## PP_2601 (Transcriptional regulator, IclR family) in Pseudomonas putida

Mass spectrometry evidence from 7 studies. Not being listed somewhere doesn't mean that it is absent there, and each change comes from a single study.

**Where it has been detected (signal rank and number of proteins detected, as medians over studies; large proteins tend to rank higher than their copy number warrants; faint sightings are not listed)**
• cultured cells — rank 1000 of 2000 (7 studies, 730 to 1800)

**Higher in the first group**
• CRISPRi PP_0368+PP_0528+PP_0812 vs control strain [Pseudomonas putida KT2440 CRISPRi strains engineered for isoprenol production]: 1.8× (n=3)
• CRISPRi PP_0814+PP_0815+PP_1506 vs control strain [Pseudomonas putida KT2440 CRISPRi strains engineered for isoprenol production]: 1.7× (n=3)

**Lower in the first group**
• gacA deletion vs parent strain [engineered Pseudomonas putida KT2440 strain 2162 cells]: 2.4× (n=4)
• glucose with acetate vs glucose alone [Pseudomonas putida KT2440 wild-type strain cultures]: 11× (n=3)
• CRISPRi PP_0812+PP_0813+PP_1317 vs control strain [Pseudomonas putida KT2440 CRISPRi strains engineered for isoprenol production]: 1.9× (n=3)